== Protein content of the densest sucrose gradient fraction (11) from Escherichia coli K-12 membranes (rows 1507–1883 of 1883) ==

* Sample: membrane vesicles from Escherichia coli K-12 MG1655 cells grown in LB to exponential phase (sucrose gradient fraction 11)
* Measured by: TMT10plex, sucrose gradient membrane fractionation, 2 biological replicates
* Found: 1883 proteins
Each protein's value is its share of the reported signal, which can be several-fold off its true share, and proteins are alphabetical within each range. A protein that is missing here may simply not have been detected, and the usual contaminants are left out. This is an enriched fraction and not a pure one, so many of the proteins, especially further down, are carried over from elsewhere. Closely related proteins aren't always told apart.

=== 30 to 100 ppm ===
* aaeB – p-hydroxybenzoic acid efflux pump subunit AaeB
* abpB – Anti-bacteriophage protein B
* abrB – Putative regulator AbrB
* adiC – Arginine/agmatine antiporter
* aegA – Putative oxidoreductase AegA
* ais – Lipopolysaccharide core heptose(II)-phosphate phosphatase
* alaE – L-alanine exporter AlaE
* amn – AMP nucleosidase
* appC – Cytochrome bd-II ubiquinol oxidase subunit 1
* araJ – Putative transporter AraJ
* argE – Acetylornithine deacetylase
* argO – Arginine exporter protein ArgO
* argR – Arginine repressor
* arnC – Undecaprenyl-phosphate 4-deoxy-4-formamido-L-arabinose transferase
* atpI – ATP synthase protein I
* bdcR – HTH-type transcriptional repressor BdcR
* ccmA – Cytochrome c biogenesis ATP-binding export protein CcmA
* cecR – HTH-type transcriptional dual regulator CecR
* clpP – ATP-dependent Clp protease proteolytic subunit
* cobB – NAD-dependent protein deacylase
* cohE – Prophage repressor CohE
* creB – Transcriptional regulatory protein CreB
* cysQ – 3'(2'),5'-bisphosphate nucleotidase CysQ
* dapA – 4-hydroxy-tetrahydrodipicolinate synthase
* dapB – 4-hydroxy-tetrahydrodipicolinate reductase
* dcm – DNA-cytosine methyltransferase
* dcuR – Transcriptional regulatory protein DcuR
* dgt – Deoxyguanosinetriphosphate triphosphohydrolase
* dmsD – Tat proofreading chaperone DmsD
* dosC – Diguanylate cyclase DosC
* dsbC – Thiol:disulfide interchange protein DsbC
* dusB – tRNA-dihydrouridine synthase B
* entS – Enterobactin exporter EntS
* epmB – L-lysine 2,3-aminomutase
* fadA – 3-ketoacyl-CoA thiolase FadA
* fadM – Long-chain acyl-CoA thioesterase FadM
* fecC – Fe(3+) dicitrate transport system permease protein FecC
* fepB – Ferric enterobactin-binding periplasmic protein FepB
* fhuB – Iron(3+)-hydroxamate import system permease protein FhuB
* fimD – Outer membrane usher protein FimD
* fklB – FKBP-type 22 kDa peptidyl-prolyl cis-trans isomerase
* fsr – Fosmidomycin resistance protein
* fucK – L-fuculokinase
* gadE – Transcriptional regulator GadE
* garL – 5-keto-4-deoxy-D-glucarate aldolase
* gatB – PTS system galactitol-specific EIIB component
* gdhA – NADP-specific glutamate dehydrogenase
* glsA2 – Glutaminase 2
* gltK – Glutamate/aspartate import permease protein GltK
* gpsA – Glycerol-3-phosphate dehydrogenase [NAD(P)+]
* greA – Transcription elongation factor GreA
* greB – Transcription elongation factor GreB
* gshB – Glutathione synthetase
* gsiD – Glutathione transport system permease protein GsiD
* gstA – Glutathione S-transferase GstA
* gutQ – Arabinose 5-phosphate isomerase GutQ
* hcaT – Probable 3-phenylpropionic acid transporter
* hcp – Hydroxylamine reductase
* hemB – Delta-aminolevulinic acid dehydratase
* hisF – Imidazole glycerol phosphate synthase subunit HisF
* hrpB – ATP-dependent RNA helicase HrpB
* hslR – Heat shock protein 15
* hybE – Hydrogenase-2 operon protein HybE
* ibpB – Small heat shock protein IbpB
* ilvE – Branched-chain-amino-acid aminotransferase
* ilvI – Acetolactate synthase isozyme 3 large subunit
* ilvN – Acetolactate synthase isozyme 1 small subunit
* ilvY – HTH-type transcriptional regulator IlvY
* intF – Prophage integrase IntF
* iscR – HTH-type transcriptional regulator IscR
* ispU – Ditrans,polycis-undecaprenyl-diphosphate synthase ((2E,6E)-farnesyl-diphosphate specific)
* katE – Catalase HPII
* kdpB – Potassium-transporting ATPase ATP-binding subunit
* kdpE – KDP operon transcriptional regulatory protein KdpE
* letA – Lipophilic envelope-spanning tunnel protein A
* leuE – Leucine efflux protein
* lexA – LexA repressor
* lgoR – Probable HTH-type transcriptional regulator LgoR
* lit – Cell death peptidase
* lsrD – Autoinducer 2 import system permease protein LsrD
* mak – Fructokinase
* marC – UPF0056 inner membrane protein MarC
* mdfA – Multidrug transporter MdfA
* mltF – Membrane-bound lytic murein transglycosylase F
* moaC – Cyclic pyranopterin monophosphate synthase
* mobA – Molybdenum cofactor guanylyltransferase
* modE – DNA-binding transcriptional dual regulator ModE
* moeA – Molybdopterin molybdenumtransferase
* mtfA – Mlc titration factor A
* mtlD – Mannitol-1-phosphate 5-dehydrogenase
* murB – UDP-N-acetylenolpyruvoylglucosamine reductase
* nanM – N-acetylneuraminate epimerase
* nanX – Sialic acid transporter NanX
* nanY – 2,7-anhydro-N-acetylneuraminate hydratase
* napC – Cytochrome c-type protein NapC
* napG – Ferredoxin-type protein NapG
* narP – Nitrate/nitrite response regulator protein NarP
* nfuA – Fe/S biogenesis protein NfuA
* nikA – Nickel-binding periplasmic protein
* nnr – Bifunctional NAD(P)H-hydrate repair enzyme Nnr
* nudL – Uncharacterized Nudix hydrolase NudL
* osmC – Peroxiredoxin OsmC
* pdxA – 4-hydroxythreonine-4-phosphate dehydrogenase
* pfkB – ATP-dependent 6-phosphofructokinase isozyme 2
* pgaA – Poly-beta-1,6-N-acetyl-D-glucosamine export protein
* pgpB – Phosphatidylglycerophosphatase B
* plsY – Probable glycerol-3-phosphate acyltransferase
* potD – Spermidine/putrescine-binding periplasmic protein
* potG – Putrescine transport ATP-binding protein PotG
* prkB – Probable phosphoribulokinase
* proW – Glycine betaine/proline betaine transport system permease protein ProW
* pstC – Phosphate transport system permease protein PstC
* ptsA – Multiphosphoryl transfer protein 2
* purN – Phosphoribosylglycinamide formyltransferase
* purR – HTH-type transcriptional repressor PurR
* puuA – Gamma-glutamylputrescine synthetase PuuA
* pxpC – 5-oxoprolinase subunit C
* pyrB – Aspartate carbamoyltransferase catalytic subunit
* qorA – Quinone oxidoreductase 1
* recC – RecBCD enzyme subunit RecC
* recG – ATP-dependent DNA helicase RecG
* recN – DNA repair protein RecN
* recT – Protein RecT
* rfaH – Transcription antitermination protein RfaH
* rfbX – Putative O-antigen transporter
* ribE – 6,7-dimethyl-8-ribityllumazine synthase
* rimK – Ribosomal protein bS6--L-glutamate ligase
* rimM – Ribosome maturation factor RimM
* rnhA – Ribonuclease HI
* rpoH – RNA polymerase sigma factor RpoH
* rssA – NTE family protein RssA
* rsxA – Ion-translocating oxidoreductase complex subunit A
* ruvA – Holliday junction branch migration complex subunit RuvA
* sieB – Superinfection exclusion protein B
* smrA – Probable DNA endonuclease SmrA
* smrB – Ribosome rescue factor SmrB
* spy – Periplasmic chaperone Spy
* tadA – tRNA-specific adenosine deaminase
* tas – Protein tas
* tcyJ – L-cystine-binding protein TcyJ
* tdcF – Putative reactive intermediate deaminase TdcF
* tesB – Acyl-CoA thioesterase 2
* thiD – Hydroxymethylpyrimidine/phosphomethylpyrimidine kinase
* tilS – tRNA(Ile)-lysidine synthase
* torS – Sensor protein TorS
* tpx – Thiol peroxidase
* trkG – Trk system potassium uptake protein TrkG
* trmB – tRNA (guanine-N(7)-)-methyltransferase
* trpA – Tryptophan synthase alpha chain
* truA – tRNA pseudouridine synthase A
* truB – tRNA pseudouridine synthase B
* truD – tRNA pseudouridine synthase D
* trxB – Thioredoxin reductase
* tsaE – tRNA threonylcarbamoyladenosine biosynthesis protein TsaE
* tus – DNA replication terminus site-binding protein
* ubiC – Chorismate pyruvate-lyase
* ubiH – 2-octaprenyl-6-methoxyphenol hydroxylase
* ulaD – 3-keto-L-gulonate-6-phosphate decarboxylase UlaD
* ulaR – HTH-type transcriptional regulator UlaR
* usg – USG-1 protein
* ushA – Protein UshA
* uspD – Universal stress protein D
* wecB – UDP-N-acetylglucosamine 2-epimerase
* wecH – O-acetyltransferase WecH
* yaaA – DNA-binding and peroxide stress resistance protein YaaA
* yafJ – Putative glutamine amidotransferase YafJ
* yagE – Putative 2-dehydro-3-deoxy-D-gluconate aldolase YagE
* yagF – D-xylonate dehydratase YagF
* yajD – Putative HNH nuclease YajD
* ybgI – GTP cyclohydrolase 1 type 2 homolog
* ybhM – Uncharacterized protein YbhM
* ycaP – UPF0702 transmembrane protein YcaP
* yceD – Large ribosomal RNA subunit accumulation protein YceD
* ycfH – Uncharacterized metal-dependent hydrolase YcfH
* ycgB – Uncharacterized protein YcgB
* yciT – Uncharacterized HTH-type transcriptional regulator YciT
* ydcF – Protein YdcF
* yddA – Inner membrane ABC transporter ATP-binding protein YddA
* ydeM – Anaerobic sulfatase-maturating enzyme homolog YdeM
* ydfO – Uncharacterized protein YdfO
* ydiK – Putative transport protein YdiK
* ydjF – Uncharacterized HTH-type transcriptional regulator YdjF
* yeaD – Putative glucose-6-phosphate 1-epimerase
* yebQ – Uncharacterized transporter YebQ
* yebZ – Inner membrane protein YebZ
* yecN – Inner membrane protein YecN
* yegS – Lipid kinase YegS
* yehS – Uncharacterized protein YehS
* yehX – Glycine betaine uptake system ATP-binding protein YehX
* yehY – Glycine betaine uptake system permease protein YehY
* yeiB – Uncharacterized protein YeiB
* yeiE – Uncharacterized HTH-type transcriptional regulator YeiE
* yfbU – UPF0304 protein YfbU
* yfeH – Putative symporter YfeH
* yfgH – Uncharacterized lipoprotein YfgH
* yfiE – Uncharacterized HTH-type transcriptional regulator YfiE
* yggS – Pyridoxal phosphate homeostasis protein
* yghU – Disulfide-bond oxidoreductase YghU
* ygjV – Inner membrane protein YgjV
* yhbX – Putative transferase YhbX
* yhhA – Uncharacterized protein YhhA
* yhhJ – Inner membrane transport permease YhhJ
* yhiD – Putative magnesium transporter YhiD
* yhjX – Uncharacterized MFS-type transporter YhjX
* yieP – Uncharacterized HTH-type transcriptional regulator YieP
* yigB – 5-amino-6-(5-phospho-D-ribitylamino)uracil phosphatase YigB
* yigI – Medium/long-chain acyl-CoA thioesterase YigI
* yigL – Pyridoxal phosphate phosphatase YigL
* yihF – Uncharacterized protein YihF
* yihG – 1-acylglycerol-3-phosphate O-acyltransferase YihG
* yihX – Alpha-D-glucose 1-phosphate phosphatase YihX
* yjhI – Uncharacterized HTH-type transcriptional regulator YjhI
* yjiK – Uncharacterized protein YjiK
* yjiR – Uncharacterized HTH-type transcriptional regulator YjiR
* ykgH – Uncharacterized protein YkgH
* ymiA – Protein YmiA
* yneE – Voltage-dependent anion channel-forming protein YneE
* ynjF – Inner membrane protein YnjF
* yohF – Uncharacterized oxidoreductase YohF
* ypfH – Esterase YpfH
* ypjD – Inner membrane protein YpjD
* yqeJ – Uncharacterized protein YqeJ
* ytfK – Uncharacterized protein YtfK
* ytfP – Gamma-glutamylcyclotransferase family protein YtfP

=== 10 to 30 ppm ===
* acrE – Multidrug export protein AcrE
* anmK – Anhydro-N-acetylmuramic acid kinase
* apaG – Protein ApaG
* aphA – Class B acid phosphatase
* araE – Arabinose-proton symporter
* argA – Amino-acid acetyltransferase
* argI – Ornithine carbamoyltransferase subunit I
* arsB – Arsenical pump membrane protein
* asd – Aspartate-semialdehyde dehydrogenase
* bcsA – Cellulose synthase catalytic subunit [UDP-forming]
* bglA – 6-phospho-beta-glucosidase BglA
* bglH – Cryptic outer membrane porin BglH
* cheA – Chemotaxis protein CheA
* chiP – Chitoporin
* cho – Excinuclease cho
* cnoX – Chaperedoxin
* cpdB – 2',3'-cyclic-nucleotide 2'-phosphodiesterase/3'-nucleotidase
* cusA – Cation efflux system protein CusA
* cysU – Sulfate transport system permease protein CysT
* dacD – D-alanyl-D-alanine carboxypeptidase DacD
* decR – DNA-binding transcriptional activator DecR
* dgcT – Probable diguanylate cyclase DgcT
* diaA – DnaA initiator-associating protein DiaA
* dmlA – D-malate dehydrogenase [decarboxylating]
* dsdC – HTH-type transcriptional regulator DsdC
* edd – Phosphogluconate dehydratase
* eptA – Phosphoethanolamine transferase EptA
* exoX – Exodeoxyribonuclease 10
* feoA – Fe(2+) transport protein A
* fepD – Ferric enterobactin transport system permease protein FepD
* fimC – Chaperone protein FimC
* fldA – Flavodoxin 1
* folX – Dihydroneopterin triphosphate 2'-epimerase
* ftnB – Bacterial non-heme ferritin-like protein
* galR – HTH-type transcriptional regulator GalR
* galS – HTH-type transcriptional regulator GalS
* ghrA – Glyoxylate/hydroxypyruvate reductase A
* glcB – Malate synthase G
* glnE – Bifunctional glutamine synthetase adenylyltransferase/adenylyl-removing enzyme
* gloC – Hydroxyacylglutathione hydrolase GloC
* gluQ – Glutamyl-Q tRNA(Asp) synthetase
* gmk – Guanylate kinase
* gppA – Guanosine-5'-triphosphate,3'-diphosphate pyrophosphatase
* gudP – Probable galactarate/D-glucarate transporter GudP
* hha – Hemolysin expression-modulating protein Hha
* hipA – Serine/threonine-protein kinase toxin HipA
* hisH – Imidazole glycerol phosphate synthase subunit HisH
* iclR – Transcriptional repressor IclR
* idnO – 5-keto-D-gluconate 5-reductase
* ilvD – Dihydroxy-acid dehydratase
* insG – Transposase InsG for insertion sequence element IS4
* kdsD – Arabinose 5-phosphate isomerase KdsD
* kefF – Glutathione-regulated potassium-efflux system ancillary protein KefF
* lpxP – Lipid A biosynthesis palmitoleoyltransferase
* lspA – Lipoprotein signal peptidase
* malI – Maltose regulon regulatory protein MalI
* mazG – Nucleoside triphosphate pyrophosphohydrolase
* mdoD – Glucans biosynthesis protein D
* mdtL – Multidrug resistance protein MdtL
* melB – Melibiose permease
* menC – o-succinylbenzoate synthase
* metF – 5,10-methylenetetrahydrofolate reductase
* metR – HTH-type transcriptional regulator MetR
* mmuP – Probable S-methylmethionine permease
* msrQ – Protein-methionine-sulfoxide reductase heme-binding subunit MsrQ
* mutY – Adenine DNA glycosylase
* nhaR – Transcriptional activator protein NhaR
* nikD – Nickel import ATP-binding protein NikD
* nimT – 2-nitroimidazole transporter
* nrfD – Protein NrfD
* nudB – Dihydroneopterin triphosphate diphosphatase
* pdeL – Cyclic di-GMP phosphodiesterase PdeL
* pepP – Xaa-Pro aminopeptidase
* pgaB – Poly-beta-1,6-N-acetyl-D-glucosamine N-deacetylase
* pgrR – HTH-type transcriptional regulator PgrR
* pitB – Low-affinity inorganic phosphate transporter PitB
* pnuC – Nicotinamide riboside transporter PnuC
* ppiA – Peptidyl-prolyl cis-trans isomerase A
* psuT – Putative pseudouridine transporter
* puuP – Putrescine importer PuuP
* qseB – Transcriptional regulatory protein QseB
* rarD – Protein RarD
* rclB – Uncharacterized protein RclB
* rdsA – Ribosomal RNA dihydrouridine synthase
* relE – mRNA interferase toxin RelE
* rimL – Ribosomal-protein-serine acetyltransferase
* rlmA – 23S rRNA (guanine(745)-N(1))-methyltransferase
* rpiR – HTH-type transcriptional regulator RpiR
* sbcD – Nuclease SbcCD subunit D
* selU – tRNA 2-selenouridine synthase
* setB – Sugar efflux transporter B
* sgcC – Putative permease IIC component
* srlR – Glucitol operon repressor
* sufD – Iron-sulfur cluster assembly protein SufD
* tdk – Thymidine kinase
* thiM – Hydroxyethylthiazole kinase
* thiP – Thiamine transport system permease protein ThiP
* trg – Methyl-accepting chemotaxis protein III
* trpC – Tryptophan biosynthesis protein TrpCF
* tsuA – Thiosulfate transporter TsuA
* xerD – Tyrosine recombinase XerD
* xylH – Xylose transport system permease protein XylH
* xylR – Xylose operon regulatory protein
* yaaJ – Uncharacterized transporter YaaJ
* yafP – Uncharacterized N-acetyltransferase YafP
* yagG – Putative glycoside/cation symporter YagG
* ybaE – Uncharacterized protein YbaE
* ybeL – Uncharacterized protein YbeL
* ybhL – Inner membrane protein YbhL
* ybiB – Uncharacterized protein YbiB
* ybjN – Uncharacterized protein YbjN
* ycaR – UPF0434 protein YcaR
* ycbX – Uncharacterized protein YcbX
* ydeE – Uncharacterized MFS-type transporter YdeE
* yecR – Uncharacterized protein YecR
* yeeR – Inner membrane protein YeeR
* yeiQ – Uncharacterized oxidoreductase YeiQ
* yfgG – Protein YfgG
* yfiL – Uncharacterized protein YfiL
* ygcG – UPF0603 protein YgcG
* ygcN – Probable electron transfer flavoprotein-quinone oxidoreductase YgcN
* ygfA – 5-formyltetrahydrofolate cyclo-ligase
* ygiW – Protein YgiW
* yhbE – Uncharacterized inner membrane transporter YhbE
* yhhS – Uncharacterized MFS-type transporter YhhS
* yibT – Uncharacterized protein YibT
* yidD – Putative membrane protein insertion efficiency factor
* yihN – Inner membrane protein YihN
* yiiG – Uncharacterized protein YiiG
* yjeH – L-methionine/branched-chain amino acid exporter YjeH
* yjeJ – Uncharacterized protein YjeJ
* yjjP – Probable succinate transporter subunit YjjP
* ynjD – Uncharacterized ABC transporter ATP-binding protein YnjD
* ynjI – Inner membrane protein YnjI
* yoaA – ATP-dependent DNA helicase YoaA
* ypfN – UPF0370 protein YpfN
* yqeC – Uncharacterized protein YqeC

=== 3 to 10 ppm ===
* casC – CRISPR system Cascade subunit CasC
* dhaR – PTS-dependent dihydroxyacetone kinase operon regulatory protein
* fdhF – Formate dehydrogenase H
* fhlA – Formate hydrogenlyase transcriptional activator FhlA
* mdtG – Multidrug resistance protein MdtG
* motB – Motility protein B
* msrA – Peptide methionine sulfoxide reductase MsrA
* ogt – Methylated-DNA--protein-cysteine methyltransferase
* purF – Amidophosphoribosyltransferase
* recB – RecBCD enzyme subunit RecB
* scpB – Methylmalonyl-CoA decarboxylase
* ybaB – Nucleoid-associated protein YbaB
* yecM – Protein YecM
* yfiC – tRNA1(Val) (adenine(37)-N6)-methyltransferase
* yjjW – Putative glycyl-radical enzyme activating enzyme YjjW

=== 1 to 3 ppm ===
* dusC – tRNA-dihydrouridine(16) synthase